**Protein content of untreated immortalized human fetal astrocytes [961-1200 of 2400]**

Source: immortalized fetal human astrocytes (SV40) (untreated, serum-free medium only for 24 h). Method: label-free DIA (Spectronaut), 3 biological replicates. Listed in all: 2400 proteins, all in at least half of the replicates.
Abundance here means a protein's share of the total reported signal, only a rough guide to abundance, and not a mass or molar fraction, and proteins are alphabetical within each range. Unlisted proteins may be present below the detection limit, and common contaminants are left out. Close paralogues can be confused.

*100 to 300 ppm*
ACADM (Medium-chain specific acyl-CoA dehydrogenase, mitochondrial) [P11310]; ACIN1 (Apoptotic chromatin condensation inducer in the nucleus) [Q9UKV3]; ACO1 (Cytoplasmic aconitate hydratase) [P21399]; ACSL3 (Fatty acid CoA ligase Acsl3) [O95573]; ACTL6A (Actin-like protein 6A) [O96019]; ADD1 (Alpha-adducin) [P35611]; ADK (Adenosine kinase) [P55263]; AIFM1 (Apoptosis-inducing factor 1, mitochondrial) [O95831]; AIMP1 (Aminoacyl tRNA synthase complex-interacting multifunctional protein 1) [Q12904]; ALDH18A1 (Delta-1-pyrroline-5-carboxylate synthase) [P54886]; ANP32E (Acidic leucine-rich nuclear phosphoprotein 32 family member E) [Q9BTT0]; ARL3 (ADP-ribosylation factor-like protein 3) [P36405]; ARL6IP5 (PRA1 family protein 3) [O75915]; ASNS (Asparagine synthetase [glutamine-hydrolyzing]) [P08243]; BAX (Apoptosis regulator BAX) [Q07812]; BPNT1 (3'(2'),5'-bisphosphate nucleotidase 1) [O95861]; CAPRIN1 (Caprin-1) [Q14444]; CARHSP1 (Calcium-regulated heat-stable protein 1) [Q9Y2V2]; CAV1 (Caveolin-1) [Q03135].
CDH2 (Cadherin-2) [P19022]; CKAP5 (Cytoskeleton-associated protein 5) [Q14008]; CKB (Creatine kinase B-type) [P12277]; CNPY2 (Protein canopy homolog 2) [Q9Y2B0]; COPB1 (Coatomer subunit beta) [P53618]; COPS8 (COP9 signalosome complex subunit 8) [Q99627]; COX5A (Cytochrome c oxidase subunit 5A, mitochondrial) [P20674]; COX6C (Cytochrome c oxidase subunit 6C) [P09669]; COX7A2 (Cytochrome c oxidase subunit 7A2, mitochondrial) [P14406]; CPSF7 (Cleavage and polyadenylation specificity factor subunit 7) [Q8N684]; CSRP2 (Cysteine and glycine-rich protein 2) [Q16527]; CYCS (Cytochrome c) [P99999]; DCK (Deoxycytidine kinase) [P27707]; DDX23 (Probable ATP-dependent RNA helicase DDX23) [Q9BUQ8]; DDX46 (Probable ATP-dependent RNA helicase DDX46) [Q7L014]; DECR1 (2,4-dienoyl-CoA reductase [(3E)-enoyl-CoA-producing], mitochondrial) [Q16698]; DFFA (DNA fragmentation factor subunit alpha) [O00273]; DIABLO (Diablo IAP-binding mitochondrial protein) [Q9NR28]; DIAPH1 (Protein diaphanous homolog 1) [O60610].
DIS3 (Exosome complex exonuclease RRP44) [Q9Y2L1]; DNAJA1 (DnaJ homolog subfamily A member 1) [P31689]; DPYSL3 (Dihydropyrimidinase-related protein 3) [Q14195]; DYNC1LI2 (Cytoplasmic dynein 1 light intermediate chain 2) [O43237]; ECH1 (Delta(3,5)-Delta(2,4)-dienoyl-CoA isomerase, mitochondrial) [Q13011]; EDC4 (Enhancer of mRNA-decapping protein 4) [Q6P2E9]; EDF1 (Endothelial differentiation-related factor 1) [O60869]; EHD4 (EH domain-containing protein 4) [Q9H223]; EIF2A (Eukaryotic translation initiation factor 2A) [Q9BY44]; EIF3H (Eukaryotic translation initiation factor 3 subunit H) [O15372]; ELOB (Elongin-B) [Q15370]; ETFA (Electron transfer flavoprotein subunit alpha, mitochondrial) [P13804]; FH (Fumarate hydratase, mitochondrial) [P07954]; FHL2 (Four and a half LIM domains protein 2) [Q14192]; FLOT1 (Flotillin-1) [O75955]; GFUS (GDP-L-fucose synthase) [Q13630]; GGCT (Gamma-glutamylcyclotransferase) [O75223]; GNAI3 (Guanine nucleotide-binding protein G(i) subunit alpha-3) [P08754]; GPX1 (Glutathione peroxidase 1) [P07203].
HAT1 (Histone acetyltransferase type B catalytic subunit) [O14929]; HDGF (Hepatoma-derived growth factor) [P51858]; HEBP2 (Heme-binding protein 2) [Q9Y5Z4]; HEXB (Beta-hexosaminidase subunit beta) [P07686]; HUWE1 (E3 ubiquitin-protein ligase HUWE1) [Q7Z6Z7]; IGF2BP1 (Insulin-like growth factor 2 mRNA-binding protein 1) [Q9NZI8]; IGF2BP3 (Insulin-like growth factor 2 mRNA-binding protein 3) [O00425]; IPO7 (Importin-7) [O95373]; KIF11 (Kinesin-like protein KIF11) [P52732]; KPNA6 (Importin subunit alpha-7) [O60684]; KRT8 (Keratin, type II cytoskeletal 8) [P05787]; LAMB1 (Laminin subunit beta-1) [P07942]; LAMC1 (Laminin subunit gamma-1) [P11047]; LPP (Lipoma-preferred partner) [Q93052]; LRRC40 (Leucine-rich repeat-containing protein 40) [Q9H9A6]; LSM6 (U6 snRNA-associated Sm-like protein LSm6) [P62312]; LSM7 (U6 snRNA-associated Sm-like protein LSm7) [Q9UK45]; LSM8 (U6 snRNA-associated Sm-like protein LSm8) [O95777]; LTA4H (Leukotriene A-4 hydrolase) [P09960].
LUC7L2 (Putative RNA-binding protein Luc7-like 2) [Q9Y383]; MAP2K1 (Dual specificity mitogen-activated protein kinase kinase 1) [Q02750]; MCMBP (Mini-chromosome maintenance complex-binding protein) [Q9BTE3]; MMUT (Methylmalonyl-CoA mutase, mitochondrial) [P22033]; MRC2 (C-type mannose receptor 2) [Q9UBG0]; MTREX (Exosome RNA helicase MTR4) [P42285]; MYDGF (Myeloid-derived growth factor) [Q969H8]; MYG1 (MYG1 exonuclease) [Q9HB07]; MYO1B (Unconventional myosin-Ib) [O43795]; NAGK (N-acetyl-D-glucosamine kinase) [Q9UJ70]; NDUFS1 (NADH-ubiquinone oxidoreductase 75 kDa subunit, mitochondrial) [P28331]; NRAS (GTPase NRas) [P01111]; NUCB1 (Nucleobindin-1) [Q02818]; NUDCD2 (NudC domain-containing protein 2) [Q8WVJ2]; NUP107 (Nuclear pore complex protein Nup107) [P57740]; NUP133 (Nuclear pore complex protein Nup133) [Q8WUM0]; NUP205 (Nuclear pore complex protein Nup205) [Q92621]; PAPSS2 (Bifunctional 3'-phosphoadenosine 5'-phosphosulfate synthase 2) [O95340]; PBK (Lymphokine-activated killer T-cell-originated protein kinase) [Q96KB5].
PC (Pyruvate carboxylase, mitochondrial) [P11498]; PDCD5 (Programmed cell death protein 5) [O14737]; PFDN2 (Prefoldin subunit 2) [Q9UHV9]; PGM2 (Phosphopentomutase) [Q96G03]; PIN1 (Peptidyl-prolyl cis-trans isomerase NIMA-interacting 1) [Q13526]; PITPNB (Phosphatidylinositol transfer protein beta isoform) [P48739]; PLAA (Phospholipase A-2-activating protein) [Q9Y263]; PLOD3 (Multifunctional procollagen lysine hydroxylase and glycosyltransferase LH3) [O60568]; PLP2 (Proteolipid protein 2) [Q04941]; PMPCB (Mitochondrial-processing peptidase subunit beta) [O75439]; PMVK (Phosphomevalonate kinase) [Q15126]; PODXL (Podocalyxin) [O00592]; POLDIP3 (Polymerase delta-interacting protein 3) [Q9BY77]; PPME1 (Protein phosphatase methylesterase 1) [Q9Y570]; PPP1CB (Serine/threonine-protein phosphatase PP1-beta catalytic subunit) [P62140]; PPP2R5D (Serine/threonine-protein phosphatase 2A 56 kDa regulatory subunit delta isoform) [Q14738]; PRKACA (cAMP-dependent protein kinase catalytic subunit alpha) [P17612]; PRKRA (Interferon-inducible double-stranded RNA-dependent protein kinase activator A) [O75569]; PRMT5 (Protein arginine N-methyltransferase 5) [O14744].
PRPF4 (U4/U6 small nuclear ribonucleoprotein Prp4) [O43172]; PRPSAP2 (Phosphoribosyl pyrophosphate synthase-associated protein 2) [O60256]; PSMC5 (26S proteasome regulatory subunit 8) [P62195]; RAB10 (Ras-related protein Rab-10) [P61026]; RAB18 (Ras-related protein Rab-18) [Q9NP72]; RBM12 (RNA-binding protein 12) [Q9NTZ6]; RPAP3 (RNA polymerase II-associated protein 3) [Q9H6T3]; RPL21 (Large ribosomal subunit protein eL21) [P46778]; RRAS2 (Ras-related protein R-Ras2) [P62070]; SAFB (Scaffold attachment factor B1) [Q15424]; SAMHD1 (Deoxynucleoside triphosphate triphosphohydrolase SAMHD1) [Q9Y3Z3]; SCCPDH (Saccharopine dehydrogenase-like oxidoreductase) [Q8NBX0]; SCP2 (Sterol carrier protein 2) [P22307]; SDHA (Succinate dehydrogenase [ubiquinone] flavoprotein subunit, mitochondrial) [P31040]; SERPINB9 (Serpin B9) [P50453]; SFXN3 (Sideroflexin-3) [Q9BWM7]; SH3GLB2 (Endophilin-B2) [Q9NR46]; SMARCA1 (SWI/SNF-related matrix-associated actin-dependent regulator of chromatin subfamily A member 1) [P28370]; SMCHD1 (Structural maintenance of chromosomes flexible hinge domain-containing protein 1) [A6NHR9].
SMU1 (WD40 repeat-containing protein SMU1) [Q2TAY7]; SNRPE (Small nuclear ribonucleoprotein E) [P62304]; SNX1 (Sorting nexin-1) [Q13596]; SNX2 (Sorting nexin-2) [O60749]; SRI (Sorcin) [P30626]; SRM (Spermidine synthase) [P19623]; SSR4 (Translocon-associated protein subunit delta) [P51571]; STAT3 (Signal transducer and activator of transcription 3) [P40763]; STX7 (Syntaxin-7) [O15400]; SUCLG1 (Succinate--CoA ligase [ADP/GDP-forming] subunit alpha, mitochondrial) [P53597]; TES (Testin) [Q9UGI8]; TK1 (Thymidine kinase, cytosolic) [P04183]; TM9SF3 (Transmembrane 9 superfamily member 3) [Q9HD45]; TMED9 (Transmembrane emp24 domain-containing protein 9) [Q9BVK6]; TMX3 (Protein disulfide-isomerase TMX3) [Q96JJ7]; TUBG1 (Tubulin gamma-1 chain) [P23258]; UAP1 (UDP-N-acetylhexosamine pyrophosphorylase) [Q16222]; UBE2Z (Ubiquitin-conjugating enzyme E2 Z) [Q9H832]; UBR4 (E3 ubiquitin-protein ligase UBR4) [Q5T4S7].
UHRF1 (E3 ubiquitin-protein ligase UHRF1) [Q96T88]; USO1 (General vesicular transport factor p115) [O60763]; VASP (Vasodilator-stimulated phosphoprotein) [P50552]; VPS4B (Vacuolar protein sorting-associated protein 4B) [O75351]; WDR18 (WD repeat-containing protein 18) [Q9BV38]; YKT6 (Synaptobrevin homolog YKT6) [O15498]; ZNF428 (Zinc finger protein 428) [Q96B54].

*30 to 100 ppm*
ACBD3 (Golgi resident protein GCP60) [Q9H3P7]; ACTR1A (Alpha-centractin) [P61163]; ACYP1 (Acylphosphatase-1) [P07311]; ADI1 (Acireductone dioxygenase) [Q9BV57]; ADSL (Adenylosuccinate lyase) [P30566]; AKR7A2 (Aflatoxin B1 aldehyde reductase member 2) [O43488]; BCAM (Basal cell adhesion molecule) [P50895]; BTF3L4 (Transcription factor BTF3 homolog 4) [Q96K17]; CD2BP2 (CD2 antigen cytoplasmic tail-binding protein 2) [O95400].
CDC5L (Cell division cycle 5-like protein) [Q99459]; CHMP4B (Charged multivesicular body protein 4b) [Q9H444]; COPZ1 (Coatomer subunit zeta-1) [P61923]; CRKL (Crk-like protein) [P46109]; CRYZ (Quinone oxidoreductase) [Q08257]; CSTF2 (Cleavage stimulation factor subunit 2) [P33240]; CYC1 (Cytochrome c1, heme protein, mitochondrial) [P08574]; DCTN3 (Dynactin subunit 3) [O75935]; DDX19A/DDX19B (ATP-dependent RNA helicase DDX19A) [Q9NUU7].
DENR (Density-regulated protein) [O43583]; DNAJB11 (DnaJ homolog subfamily B member 11) [Q9UBS4]; DR1 (Protein Dr1) [Q01658]; EHD2 (EH domain-containing protein 2) [Q9NZN4]; EIF3K (Eukaryotic translation initiation factor 3 subunit K) [Q9UBQ5]; ERO1A (ERO1-like protein alpha) [Q96HE7]; EXOSC6 (Exosome complex component MTR3) [Q5RKV6]; FKBP10 (Peptidyl-prolyl cis-trans isomerase FKBP10) [Q96AY3]; FKBP2 (Peptidyl-prolyl cis-trans isomerase FKBP2) [P26885].
FKBP8 (Peptidyl-prolyl cis-trans isomerase FKBP8) [Q14318]; GBA1 (Lysosomal acid glucosylceramidase) [P04062]; GET3 (ATPase GET3) [O43681]; GMFB (Glia maturation factor beta) [P60983]; GPS1 (COP9 signalosome complex subunit 1) [Q13098]; GSPT1 (Eukaryotic peptide chain release factor GTP-binding subunit ERF3A) [P15170]; GSPT2 (Eukaryotic peptide chain release factor GTP-binding subunit ERF3B) [Q8IYD1]; GSR (Glutathione reductase, mitochondrial) [P00390]; HACD3 (Very-long-chain (3R)-3-hydroxyacyl-CoA dehydratase 3) [Q9P035].
HINT2 (Adenosine 5'-monophosphoramidase HINT2) [Q9BX68]; IK (Protein Red) [Q13123]; KIFBP (KIF-binding protein) [Q96EK5]; LBR (Delta(14)-sterol reductase LBR) [Q14739]; LLGL1 (Lethal(2) giant larvae protein homolog 1) [Q15334]; MACF1 (Microtubule-actin cross-linking factor 1, isoforms 1/2/3/4/5) [Q9UPN3]; MTAP (S-methyl-5'-thioadenosine phosphorylase) [Q13126]; NAA15 (N-alpha-acetyltransferase 15, NatA auxiliary subunit) [Q9BXJ9]; NAE1 (NEDD8-activating enzyme E1 regulatory subunit) [Q13564].
NDUFS3 (NADH dehydrogenase [ubiquinone] iron-sulfur protein 3, mitochondrial) [O75489]; NUP153 (Nuclear pore complex protein Nup153) [P49790]; NUP160 (Nuclear pore complex protein Nup160) [Q12769]; PACSIN2 (Protein kinase C and casein kinase substrate in neurons protein 2) [Q9UNF0]; PFKM (ATP-dependent 6-phosphofructokinase, muscle type) [P08237]; PI4K2A (Phosphatidylinositol 4-kinase type 2-alpha) [Q9BTU6]; PML (Protein PML) [P29590]; PNN (Pinin) [Q9H307]; PPP1R7 (Protein phosphatase 1 regulatory subunit 7) [Q15435].
PPP5C (Serine/threonine-protein phosphatase 5) [P53041]; PPP6C (Serine/threonine-protein phosphatase 6 catalytic subunit) [O00743]; PRAF2 (PRA1 family protein 2) [O60831]; PRKAR2A (cAMP-dependent protein kinase type II-alpha regulatory subunit) [P13861]; PSMB8 (Proteasome subunit beta type-8) [P28062]; PTPN11 (Tyrosine-protein phosphatase non-receptor type 11) [Q06124]; RANBP3 (Ran-binding protein 3) [Q9H6Z4]; RBM25 (RNA-binding protein 25) [P49756]; RBM4 (RNA-binding protein 4) [Q9BWF3].
SEC13 (Protein SEC13 homolog) [P55735]; SEC61A1 (Protein transport protein Sec61 subunit alpha isoform 1) [P61619]; SERBP1 (SERPINE1 mRNA-binding protein 1) [Q8NC51]; SF3B6 (Splicing factor 3B subunit 6) [Q9Y3B4]; SNRNP40 (U5 small nuclear ribonucleoprotein 40 kDa protein) [Q96DI7]; SRSF10 (Serine/arginine-rich splicing factor 10) [O75494]; TPP1 (Tripeptidyl-peptidase 1) [O14773]; TRIP13 (Pachytene checkpoint protein 2 homolog) [Q15645]; TRIP6 (Thyroid receptor-interacting protein 6) [Q15654].
TRMT112 (Multifunctional methyltransferase subunit TRM112-like protein) [Q9UI30]; TXLNA (Alpha-taxilin) [P40222]; U2AF2 (Splicing factor U2AF 65 kDa subunit) [P26368]; UBL5 (Ubiquitin-like protein 5) [Q9BZL1]; UBTF (Nucleolar transcription factor 1) [P17480]; UMPS (Uridine 5'-monophosphate synthase) [P11172]; USP10 (Ubiquitin carboxyl-terminal hydrolase 10) [Q14694]; UTRN (Utrophin) [P46939]; VAPB (Vesicle-associated membrane protein-associated protein B/C) [O95292].